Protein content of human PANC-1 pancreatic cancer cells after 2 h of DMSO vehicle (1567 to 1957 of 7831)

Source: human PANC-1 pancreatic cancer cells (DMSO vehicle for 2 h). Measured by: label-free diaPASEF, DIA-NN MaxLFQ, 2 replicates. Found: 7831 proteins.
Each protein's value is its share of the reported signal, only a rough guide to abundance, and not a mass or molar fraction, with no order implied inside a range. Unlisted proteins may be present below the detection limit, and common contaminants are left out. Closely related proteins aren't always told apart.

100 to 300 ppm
- AASDHPPT L-aminoadipate-semialdehyde dehydrogenase-phosphopantetheinyl transferase [Q9NRN7]
- ABHD14B Putative protein-lysine deacylase ABHD14B [Q96IU4]
- ACADVL Very long-chain specific acyl-CoA dehydrogenase, mitochondrial [P49748]
- ACOT13 Acyl-coenzyme A thioesterase 13 [Q9NPJ3]
- ACOT9 Acyl-coenzyme A thioesterase 9, mitochondrial [Q9Y305]
- ACTA1 Actin, alpha skeletal muscle [P68133]
- AFAP1L2 Actin filament-associated protein 1-like 2 [Q8N4X5]
- AP1M1 AP-1 complex subunit mu-1 [Q9BXS5]
- ARFGAP1 ADP-ribosylation factor GTPase-activating protein 1 [Q8N6T3]
- ARL8B ADP-ribosylation factor-like protein 8B [Q9NVJ2]
- ATG7 Ubiquitin-like modifier-activating enzyme ATG7 [O95352]
- ATP13A1 Endoplasmic reticulum transmembrane helix translocase [Q9HD20]
- ATP1B1 Sodium/potassium-transporting ATPase subunit beta-1 [P05026]
- ATP6V0D1 V-type proton ATPase subunit d 1 [P61421]
- ATXN10 Ataxin-10 [Q9UBB4]
- BCAS2 Pre-mRNA-splicing factor SPF27 [O75934]
- BLMH Bleomycin hydrolase [Q13867]
- BLVRB Flavin reductase (NADPH) [P30043]
- C11orf98 Uncharacterized protein C11orf98 [E9PRG8]
- CBR1 Carbonyl reductase [NADPH] 1 [P16152]
- CCAR2 Cell cycle and apoptosis regulator protein 2 [Q8N163]
- CDC20 Cell division cycle protein 20 homolog [Q12834]
- CDCP1 CUB domain-containing protein 1 [Q9H5V8]
- CES1 Liver carboxylesterase 1 [P23141]
- CHAMP1 Chromosome alignment-maintaining phosphoprotein 1 [Q96JM3]
- CHD9 Chromodomain-helicase-DNA-binding protein 9 [Q3L8U1]
- CHDH Choline dehydrogenase, mitochondrial [Q8NE62]
- CHERP Calcium homeostasis endoplasmic reticulum protein [Q8IWX8]
- CHID1 Chitinase domain-containing protein 1 [Q9BWS9]
- CHMP3 Charged multivesicular body protein 3 [Q9Y3E7]
- CNN3 Calponin-3 [Q15417]
- COLGALT1 Procollagen galactosyltransferase 1 [Q8NBJ5]
- COMT Catechol O-methyltransferase [P21964]
- COPS5 COP9 signalosome complex subunit 5 [Q92905]
- COPS8 COP9 signalosome complex subunit 8 [Q99627]
- COPS9 COP9 signalosome complex subunit 9 [Q8WXC6]
- CSK Tyrosine-protein kinase CSK [P41240]
- CUL4B Cullin-4B [Q13620]
- CWC15 Spliceosome-associated protein CWC15 homolog [Q9P013]
- DCPS m7GpppX diphosphatase [Q96C86]
- DCTN1 Dynactin subunit 1 [Q14203]
- DDX19A ATP-dependent RNA helicase DDX19A [Q9NUU7]
- DDX27 Probable ATP-dependent RNA helicase DDX27 [Q96GQ7]
- DHCR7 7-dehydrocholesterol reductase [Q9UBM7]
- DICER1 Endoribonuclease Dicer [Q9UPY3]
- DIMT1 Dimethyladenosine transferase [Q9UNQ2]
- DNAAF5 Dynein axonemal assembly factor 5 [Q86Y56]
- DST Dystonin [Q03001]
- EHD2 EH domain-containing protein 2 [Q9NZN4]
- EIF2B2 Translation initiation factor eIF2B subunit beta [P49770]
- EIF2B3 Translation initiation factor eIF2B subunit gamma [Q9NR50]
- EMC8 ER membrane protein complex subunit 8 [O43402]
- ENAH Protein enabled homolog [Q8N8S7]
- ENOPH1 Enolase-phosphatase E1 [Q9UHY7]
- FAM3C Protein FAM3C [Q92520]
- FBXO2 F-box only protein 2 [Q9UK22]
- FKBP8 Peptidyl-prolyl cis-trans isomerase FKBP8 [Q14318]
- FLYWCH2 FLYWCH family member 2 [Q96CP2]
- FOXK1 Forkhead box protein K1 [P85037]
- GAR1 H/ACA ribonucleoprotein complex subunit 1 [Q9NY12]
- GET4 Golgi to ER traffic protein 4 homolog [Q7L5D6]
- GNL3 Guanine nucleotide-binding protein-like 3 [Q9BVP2]
- GOLM1 Golgi membrane protein 1 [Q8NBJ4]
- GSS Glutathione synthetase [P48637]
- GSTM3 Glutathione S-transferase Mu 3 [P21266]
- GYG1 Glycogenin-1 [P46976]
- HDAC2 Histone deacetylase 2 [Q92769]
- HDDC2 5'-deoxynucleotidase HDDC2 [Q7Z4H3]
- HEXA Beta-hexosaminidase subunit alpha [P06865]
- HGS Hepatocyte growth factor-regulated tyrosine kinase substrate [O14964]
- HIGD1A HIG1 domain family member 1A, mitochondrial [Q9Y241]
- HSDL2 Hydroxysteroid dehydrogenase-like protein 2 [Q6YN16]
- IFIT2 Interferon-induced protein with tetratricopeptide repeats 2 [P09913]
- ILVBL 2-hydroxyacyl-CoA lyase 2 [A1L0T0]
- KAT5 Histone acetyltransferase KAT5 [Q92993]
- KIF11 Kinesin-like protein KIF11 [P52732]
- KIF23 Kinesin-like protein KIF23 [Q02241]
- KPNA3 Importin subunit alpha-4 [O00505]
- LACTB2 Endoribonuclease LACTB2 [Q53H82]
- LAMTOR1 Ragulator complex protein LAMTOR1 [Q6IAA8]
- LANCL1 Glutathione S-transferase LANCL1 [O43813]
- LARP4 La-related protein 4 [Q71RC2]
- LEMD2 LEM domain-containing protein 2 [Q8NC56]
- LGALS8 Galectin-8 [O00214]
- LMAN1 Protein ERGIC-53 [P49257]
- LSM12 Protein LSM12 [Q3MHD2]
- LUC7L Putative RNA-binding protein Luc7-like 1 [Q9NQ29]
- MARCKS Myristoylated alanine-rich C-kinase substrate [P29966]
- MEA1 Male-enhanced antigen 1 [Q16626]
- MFAP1 Microfibrillar-associated protein 1 [P55081]
- MFGE8 Lactadherin [Q08431]
- MFN1 Mitofusin-1 [Q8IWA4]
- MLEC Malectin [Q14165]
- MMGT1 ER membrane protein complex subunit 5 [Q8N4V1]
- MRPL1 Large ribosomal subunit protein uL1m [Q9BYD6]
- MRPL11 Large ribosomal subunit protein uL11m [Q9Y3B7]
- MRPL14 Large ribosomal subunit protein uL14m [Q6P1L8]
- MRPL17 Large ribosomal subunit protein bL17m [Q9NRX2]
- MRPL46 Large ribosomal subunit protein mL46 [Q9H2W6]
- MRPL49 Large ribosomal subunit protein mL49 [Q13405]
- MRPL50 Large ribosomal subunit protein mL50 [Q8N5N7]
- MRPS11 Small ribosomal subunit protein uS11m [P82912]
- MRPS16 Small ribosomal subunit protein bS16m [Q9Y3D3]
- MRPS23 Small ribosomal subunit protein mS23 [Q9Y3D9]
- MRPS27 Small ribosomal subunit protein mS27 [Q92552]
- MRPS34 Small ribosomal subunit protein mS34 [P82930]
- MRPS7 Small ribosomal subunit protein uS7m [Q9Y2R9]
- MTDH Protein LYRIC [Q86UE4]
- NDRG3 Protein NDRG3 [Q9UGV2]
- NDUFA7 NADH dehydrogenase [ubiquinone] 1 alpha subcomplex subunit 7 [O95182]
- NDUFB8 NADH dehydrogenase [ubiquinone] 1 beta subcomplex subunit 8, mitochondrial [O95169]
- NDUFC2 NADH dehydrogenase [ubiquinone] 1 subunit C2 [O95298]
- NDUFS2 NADH dehydrogenase [ubiquinone] iron-sulfur protein 2, mitochondrial [O75306]
- NF2 Merlin [P35240]
- NHP2 H/ACA ribonucleoprotein complex subunit 2 [Q9NX24]
- NLN Neurolysin, mitochondrial [Q9BYT8]
- NUDCD2 NudC domain-containing protein 2 [Q8WVJ2]
- NUP214 Nuclear pore complex protein Nup214 [P35658]
- NXN Nucleoredoxin [Q6DKJ4]
- OGT UDP-N-acetylglucosamine--peptide N-acetylglucosaminyltransferase 110 kDa subunit [O15294]
- PACSIN2 Protein kinase C and casein kinase substrate in neurons protein 2 [Q9UNF0]
- PADI2 Protein-arginine deiminase type-2 [Q9Y2J8]
- PDXK Pyridoxal kinase [O00764]
- PGM3 Phosphoacetylglucosamine mutase [O95394]
- PLOD3 Multifunctional procollagen lysine hydroxylase and glycosyltransferase LH3 [O60568]
- PLS1 Plastin-1 [Q14651]
- PPA2 Inorganic pyrophosphatase 2, mitochondrial [Q9H2U2]
- PPP1R12A Protein phosphatase 1 regulatory subunit 12A [O14974]
- PPP1R7 Protein phosphatase 1 regulatory subunit 7 [Q15435]
- PPP2R5D Serine/threonine-protein phosphatase 2A 56 kDa regulatory subunit delta isoform [Q14738]
- PPP5C Serine/threonine-protein phosphatase 5 [P53041]
- PPP6R3 Serine/threonine-protein phosphatase 6 regulatory subunit 3 [Q5H9R7]
- PRAF2 PRA1 family protein 2 [O60831]
- PRPF31 U4/U6 small nuclear ribonucleoprotein Prp31 [Q8WWY3]
- PRRC1 Protein PRRC1 [Q96M27]
- PTPA Serine/threonine-protein phosphatase 2A activator [Q15257]
- PTRHD1 Putative peptidyl-tRNA hydrolase PTRHD1 [Q6GMV3]
- PYGM Glycogen phosphorylase, muscle form [P11217]
- RAB14 Ras-related protein Rab-14 [P61106]
- RAD23B UV excision repair protein RAD23 homolog B [P54727]
- RBM28 RNA-binding protein 28 [Q9NW13]
- RBM42 RNA-binding protein 42 [Q9BTD8]
- RNF213 E3 ubiquitin-protein ligase RNF213 [Q63HN8]
- RRP9 U3 small nucleolar RNA-interacting protein 2 [O43818]
- S100A13 Protein S100-A13 [Q99584]
- SCO1 Protein SCO1 homolog, mitochondrial [O75880]
- SEC31A Protein transport protein Sec31A [O94979]
- SH3BGRL Adapter SH3BGRL [O75368]
- SLC25A1 Tricarboxylate transport protein, mitochondrial [P53007]
- SLC25A22 Mitochondrial glutamate carrier 1 [Q9H936]
- SLC4A7 Sodium bicarbonate cotransporter 3 [Q9Y6M7]
- SLTM SAFB-like transcription modulator [Q9NWH9]
- SMARCA5 SWI/SNF-related matrix-associated actin-dependent regulator of chromatin subfamily A member 5 [O60264]
- SMC3 Structural maintenance of chromosomes protein 3 [Q9UQE7]
- SNAP23 Synaptosomal-associated protein 23 [O00161]
- SNAPIN SNARE-associated protein Snapin [O95295]
- SNRNP40 U5 small nuclear ribonucleoprotein 40 kDa protein [Q96DI7]
- SNX12 Sorting nexin-12 [Q9UMY4]
- SNX6 Sorting nexin-6 [Q9UNH7]
- SNX9 Sorting nexin-9 [Q9Y5X1]
- SON Protein SON [P18583]
- SPR Sepiapterin reductase [P35270]
- STT3A Dolichyl-diphosphooligosaccharide--protein glycosyltransferase subunit STT3A [P46977]
- SUCLG2 Succinate--CoA ligase [GDP-forming] subunit beta, mitochondrial [Q96I99]
- SYAP1 Synapse-associated protein 1 [Q96A49]
- TAP1 Antigen peptide transporter 1 [Q03518]
- TAPBP Tapasin [O15533]
- TATDN1 Deoxyribonuclease TATDN1 [Q6P1N9]
- TBCD Tubulin-specific chaperone D [Q9BTW9]
- TCEAL4 Transcription elongation factor A protein-like 4 [Q96EI5]
- TCERG1 Transcription elongation regulator 1 [O14776]
- THOC3 THO complex subunit 3 [Q96J01]
- TIMM23 Mitochondrial import inner membrane translocase subunit Tim23 [O14925]
- TK1 Thymidine kinase, cytosolic [P04183]
- TM9SF4 Transmembrane 9 superfamily member 4 [Q92544]
- TMX3 Protein disulfide-isomerase TMX3 [Q96JJ7]
- TNS3 Tensin-3 [Q68CZ2]
- TOLLIP Toll-interacting protein [Q9H0E2]
- TRIM25 E3 ubiquitin/ISG15 ligase TRIM25 [Q14258]
- TSG101 Tumor susceptibility gene 101 protein [Q99816]
- TSN Translin [Q15631]
- TSR1 Pre-rRNA-processing protein TSR1 homolog [Q2NL82]
- TTC5 Tetratricopeptide repeat protein 5 [Q8N0Z6]
- TWF2 Twinfilin-2 [Q6IBS0]
- UBFD1 Ubiquitin domain-containing protein UBFD1 [O14562]
- UBR4 E3 ubiquitin-protein ligase UBR4 [Q5T4S7]
- UBXN1 UBX domain-containing protein 1 [Q04323]
- UGGT1 UDP-glucose:glycoprotein glucosyltransferase 1 [Q9NYU2]
- UMPS Uridine 5'-monophosphate synthase [P11172]
- UPF1 Regulator of nonsense transcripts 1 [Q92900]
- WDR82 WD repeat-containing protein 82 [Q6UXN9]
- WNK1 Serine/threonine-protein kinase WNK1 [Q9H4A3]
- ZC3HAV1 Zinc finger CCCH-type antiviral protein 1 [Q7Z2W4]
- ZRANB2 Zinc finger Ran-binding domain-containing protein 2 [O95218]

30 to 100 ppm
- ABCC1 Multidrug resistance-associated protein 1 [P33527]
- ACBD3 Golgi resident protein GCP60 [Q9H3P7]
- ACO1 Cytoplasmic aconitate hydratase [P21399]
- AGFG1 Arf-GAP domain and FG repeat-containing protein 1 [P52594]
- AGTRAP Type-1 angiotensin II receptor-associated protein [Q6RW13]
- AP1B1 AP-1 complex subunit beta-1 [Q10567]
- APOOL MICOS complex subunit MIC27 [Q6UXV4]
- ARHGAP17 Rho GTPase-activating protein 17 [Q68EM7]
- ARPP19 cAMP-regulated phosphoprotein 19 [P56211]
- ATAD3A ATPase family AAA domain-containing protein 3A [Q9NVI7]
- ATG3 Ubiquitin-like-conjugating enzyme ATG3 [Q9NT62]
- ATP6V1A V-type proton ATPase catalytic subunit A [P38606]
- ATR Serine/threonine-protein kinase ATR [Q13535]
- BABAM2 BRISC and BRCA1-A complex member 2 [Q9NXR7]
- BAX Apoptosis regulator BAX [Q07812]
- BID BH3-interacting domain death agonist [P55957]
- BRIX1 Ribosome biogenesis protein BRX1 homolog [Q8TDN6]
- BUD31 Protein BUD31 homolog [P41223]
- CAMK2D Calcium/calmodulin-dependent protein kinase type II subunit delta [Q13557]
- CASP8AP2 CASP8-associated protein 2 [Q9UKL3]
- CBL E3 ubiquitin-protein ligase CBL [P22681]
- CCDC50 Coiled-coil domain-containing protein 50 [Q8IVM0]
- CD70 CD70 antigen [P32970]
- CD9 CD9 antigen [P21926]
- CHD4 Chromodomain-helicase-DNA-binding protein 4 [Q14839]
- CHRAC1 Chromatin accessibility complex protein 1 [Q9NRG0]
- CIP2A Protein CIP2A [Q8TCG1]
- CLIP1 CAP-Gly domain-containing linker protein 1 [P30622]
- CMBL Carboxymethylenebutenolidase homolog [Q96DG6]
- CNBP CCHC-type zinc finger nucleic acid binding protein [P62633]
- CNPY3 Protein canopy homolog 3 [Q9BT09]
- COPS6 COP9 signalosome complex subunit 6 [Q7L5N1]
- CPSF7 Cleavage and polyadenylation specificity factor subunit 7 [Q8N684]
- CRK Adapter molecule crk [P46108]
- CRTAP Cartilage-associated protein [O75718]
- CSNK1A1 Casein kinase I isoform alpha [P48729]
- CSTF3 Cleavage stimulation factor subunit 3 [Q12996]
- CUL5 Cullin-5 [Q93034]
- CZIB CXXC motif containing zinc binding protein [Q9NWV4]
- DCTD Deoxycytidylate deaminase [P32321]
- DDX52 Probable ATP-dependent RNA helicase DDX52 [Q9Y2R4]
- DIAPH1 Protein diaphanous homolog 1 [O60610]
- DNAJB6 DnaJ homolog subfamily B member 6 [O75190]
- DNM2 Dynamin-2 [P50570]
- EEPD1 Endonuclease/exonuclease/phosphatase family domain-containing protein 1 [Q7L9B9]
- EIF2B1 Translation initiation factor eIF2B subunit alpha [Q14232]
- ERGIC1 Endoplasmic reticulum-Golgi intermediate compartment protein 1 [Q969X5]
- ERP44 Endoplasmic reticulum resident protein 44 [Q9BS26]
- ERRFI1 ERBB receptor feedback inhibitor 1 [Q9UJM3]
- ESYT2 Extended synaptotagmin-2 [A0FGR8]
- FAF1 FAS-associated factor 1 [Q9UNN5]
- FAH Fumarylacetoacetase [P16930]
- FDX1 Adrenodoxin, mitochondrial [P10109]
- FERMT2 Fermitin family homolog 2 [Q96AC1]
- FLOT2 Flotillin-2 [Q14254]
- GATD1 Glutamine amidotransferase-like class 1 domain-containing protein 1 [Q8NB37]
- GGCT Gamma-glutamylcyclotransferase [O75223]
- GIGYF2 GRB10-interacting GYF protein 2 [Q6Y7W6]
- GIPC1 PDZ domain-containing protein GIPC1 [O14908]
- GNAI3 Guanine nucleotide-binding protein G(i) subunit alpha-3 [P08754]
- GNAS Guanine nucleotide-binding protein G(s) subunit alpha isoforms XLas [Q5JWF2]
- GNE Bifunctional UDP-N-acetylglucosamine 2-epimerase/N-acetylmannosamine kinase [Q9Y223]
- GNG5 Guanine nucleotide-binding protein G(I)/G(S)/G(O) subunit gamma-5 [P63218]
- GNPDA1 Glucosamine-6-phosphate deaminase 1 [P46926]
- GOSR2 Golgi SNAP receptor complex member 2 [O14653]
- GPKOW G-patch domain and KOW motifs-containing protein [Q92917]
- GTF2F2 General transcription factor IIF subunit 2 [P13984]
- H1-2 Histone H1.2 [P16403]
- HEATR1 HEAT repeat-containing protein 1 [Q9H583]
- HIBCH 3-hydroxyisobutyryl-CoA hydrolase, mitochondrial [Q6NVY1]
- HIF1AN Hypoxia-inducible factor 1-alpha inhibitor [Q9NWT6]
- HM13 Signal peptide peptidase [Q8TCT9]
- HNRNPLL Heterogeneous nuclear ribonucleoprotein L-like [Q8WVV9]
- HSBP1 Heat shock factor-binding protein 1 [O75506]
- HSP90AA4P Putative heat shock protein HSP 90-alpha A4 [Q58FG1]
- HSPA6 Heat shock 70 kDa protein 6 [P17066]
- HSPBP1 Hsp70-binding protein 1 [Q9NZL4]
- HTATIP2 Protein HTATIP2 [Q9BUP3]
- HTATSF1 17S U2 SnRNP complex component HTATSF1 [O43719]
- IFITM3 Interferon-induced transmembrane protein 3 [Q01628]
- IPO9 Importin-9 [Q96P70]
- IST1 IST1 homolog [P53990]
- KIF2C Kinesin-like protein KIF2C [Q99661]
- KLC1 Kinesin light chain 1 [Q07866]
- LAMTOR5 Ragulator complex protein LAMTOR5 [O43504]
- LNPEP Leucyl-cystinyl aminopeptidase [Q9UIQ6]
- LRPAP1 Alpha-2-macroglobulin receptor-associated protein [P30533]
- LSM6 U6 snRNA-associated Sm-like protein LSm6 [P62312]
- LYPLAL1 Lysophospholipase-like protein 1 [Q5VWZ2]
- MAP2K3 Dual specificity mitogen-activated protein kinase kinase 3 [P46734]
- MBOAT7 Membrane-bound acylglycerophosphatidylinositol O-acyltransferase MBOAT7 [Q96N66]
- ME2 NAD-dependent malic enzyme, mitochondrial [P23368]
- METTL5 rRNA N(6)-adenosine-methyltransferase METTL5 [Q9NRN9]
- MPHOSPH10 U3 small nucleolar ribonucleoprotein protein MPP10 [O00566]
- MRPL13 Large ribosomal subunit protein uL13m [Q9BYD1]
- MRPL39 Large ribosomal subunit protein mL39 [Q9NYK5]
- MRPS18C Small ribosomal subunit protein bS18m [Q9Y3D5]
- MRPS2 Small ribosomal subunit protein uS2m [Q9Y399]
- MRPS26 Small ribosomal subunit protein mS26 [Q9BYN8]
- MRPS5 Small ribosomal subunit protein uS5m [P82675]
- MRPS6 Small ribosomal subunit protein bS6m [P82932]
- MT-ATP8 ATP synthase F(0) complex subunit 8 [P03928]
- MTHFS 5-formyltetrahydrofolate cyclo-ligase [P49914]
- MYCBP c-Myc-binding protein [Q99417]
- MYO1B Unconventional myosin-Ib [O43795]
- NAE1 NEDD8-activating enzyme E1 regulatory subunit [Q13564]
- NAPA Alpha-soluble NSF attachment protein [P54920]
- NAT10 RNA cytidine acetyltransferase [Q9H0A0]
- NCLN BOS complex subunit NCLN [Q969V3]
- NDUFAF4 NADH dehydrogenase [ubiquinone] 1 alpha subcomplex assembly factor 4 [Q9P032]
- NDUFS5 NADH dehydrogenase [ubiquinone] iron-sulfur protein 5 [O43920]
- NOL4L Nucleolar protein 4-like [Q96MY1]
- NOL7 U3 small nucleolar RNA-associated protein NOL7 [Q9UMY1]
- NOP16 Nucleolar protein 16 [Q9Y3C1]
- NTMT1 N-terminal Xaa-Pro-Lys N-methyltransferase 1 [Q9BV86]
- NUCB2 Nucleobindin-2 [P80303]
- NUCKS1 Nuclear ubiquitous casein and cyclin-dependent kinase substrate 1 [Q9H1E3]
- NUDT2 Bis(5'-nucleosyl)-tetraphosphatase [asymmetrical] [P50583]
- NUMA1 Nuclear mitotic apparatus protein 1 [Q14980]
- PAM16 Mitochondrial import inner membrane translocase subunit TIM16 [Q9Y3D7]
- PARVA Alpha-parvin [Q9NVD7]
- PAWR PRKC apoptosis WT1 regulator protein [Q96IZ0]
- PDCD11 Protein RRP5 homolog [Q14690]
- PDLIM5 PDZ and LIM domain protein 5 [Q96HC4]
- PEX14 Peroxisomal membrane protein PEX14 [O75381]
- PGM2 Phosphopentomutase [Q96G03]
- PIR Pirin [O00625]
- PITPNB Phosphatidylinositol transfer protein beta isoform [P48739]
- PMPCB Mitochondrial-processing peptidase subunit beta [O75439]
- PPP2R1B Serine/threonine-protein phosphatase 2A 65 kDa regulatory subunit A beta isoform [P30154]
- PPP4C Serine/threonine-protein phosphatase 4 catalytic subunit [P60510]
- PRDX2 Peroxiredoxin-2 [P32119]
- PREP Prolyl endopeptidase [P48147]
- PRKACA cAMP-dependent protein kinase catalytic subunit alpha [P17612]
- PRKRA Interferon-inducible double-stranded RNA-dependent protein kinase activator A [O75569]
- PROCR Endothelial protein C receptor [Q9UNN8]
- PSPC1 Paraspeckle component 1 [Q8WXF1]
- PTRH2 Peptidyl-tRNA hydrolase 2, mitochondrial [Q9Y3E5]
- PYCARD Apoptosis-associated speck-like protein containing a CARD [Q9ULZ3]
- PYM1 Partner of Y14 and mago [Q9BRP8]
- RAB21 Ras-related protein Rab-21 [Q9UL25]
- RAB31 Ras-related protein Rab-31 [Q13636]
- RAB32 Ras-related protein Rab-32 [Q13637]
- RAB34 Ras-related protein Rab-34 [Q9BZG1]
- RFC2 Replication factor C subunit 2 [P35250]
- RRP8 Ribosomal RNA-processing protein 8 [O43159]
- RSL24D1 Probable ribosome biogenesis protein RLP24 [Q9UHA3]
- SAR1B Small COPII coat GTPase SAR1B [Q9Y6B6]
- SCAMP1 Secretory carrier-associated membrane protein 1 [O15126]
- SEPTIN6 Septin-6 [Q14141]
- SERPINB1 Leukocyte elastase inhibitor [P30740]
- SGPL1 Sphingosine-1-phosphate lyase 1 [O95470]
- SH3GL1 Endophilin-A2 [Q99961]
- SLC25A12 Electrogenic aspartate/glutamate antiporter SLC25A12, mitochondrial [O75746]
- SLC7A5 Large neutral amino acids transporter small subunit 1 [Q01650]
- SMAP1 Stromal membrane-associated protein 1 [Q8IYB5]
- SMC2 Structural maintenance of chromosomes protein 2 [O95347]
- SNRPA U1 small nuclear ribonucleoprotein A [P09012]
- SPINT2 Kunitz-type protease inhibitor 2 [O43291]
- SPPL2A Signal peptide peptidase-like 2A [Q8TCT8]
- SPTLC1 Serine palmitoyltransferase 1 [O15269]
- SRA1 Steroid receptor RNA activator 1 [Q9HD15]
- STK24 Serine/threonine-protein kinase 24 [Q9Y6E0]
- STK26 Serine/threonine-protein kinase 26 [Q9P289]
- STT3B Dolichyl-diphosphooligosaccharide--protein glycosyltransferase subunit STT3B [Q8TCJ2]
- STX12 Syntaxin-12 [Q86Y82]
- SURF4 Surfeit locus protein 4 [O15260]
- SYNM Synemin [O15061]
- TFB1M Dimethyladenosine transferase 1, mitochondrial [Q8WVM0]
- THOC2 THO complex subunit 2 [Q8NI27]
- TMEM126A Transmembrane protein 126A [Q9H061]
- TMEM214 Transmembrane protein 214 [Q6NUQ4]
- TMEM43 Transmembrane protein 43 [Q9BTV4]
- TP53BP1 TP53-binding protein 1 [Q12888]
- TRAPPC3 Trafficking protein particle complex subunit 3 [O43617]
- TRIM21 E3 ubiquitin-protein ligase TRIM21 [P19474]
- TRIOBP TRIO and F-actin-binding protein [Q9H2D6]
- TSFM Elongation factor Ts, mitochondrial [P43897]
- TSNAX Translin-associated protein X [Q99598]
- TSPAN4 Tetraspanin-4 [O14817]
- TYMP Thymidine phosphorylase [P19971]
- UACA Uveal autoantigen with coiled-coil domains and ankyrin repeats [Q9BZF9]
- UBE2S Ubiquitin-conjugating enzyme E2 S [Q16763]
- UNC13D Protein unc-13 homolog D [Q70J99]
- UNC45A Protein unc-45 homolog A [Q9H3U1]
- UQCRQ Cytochrome b-c1 complex subunit 8 [O14949]
- UROD Uroporphyrinogen decarboxylase [P06132]
- USP39 Ubiquitin carboxyl-terminal hydrolase 39 [Q53GS9]
- USP7 Ubiquitin carboxyl-terminal hydrolase 7 [Q93009]
- VDAC3 Non-selective voltage-gated ion channel VDAC3 [Q9Y277]
- VPS37B Vacuolar protein sorting-associated protein 37B [Q9H9H4]
- WASHC4 WASH complex subunit 4 [Q2M389]
- WDR18 WD repeat-containing protein 18 [Q9BV38]
- WDR43 WD repeat-containing protein 43 [Q15061]
- XPNPEP1 Xaa-Pro aminopeptidase 1 [Q9NQW7]
- ZMPSTE24 CAAX prenyl protease 1 homolog [O75844]
- ZNF185 Zinc finger protein 185 [O15231]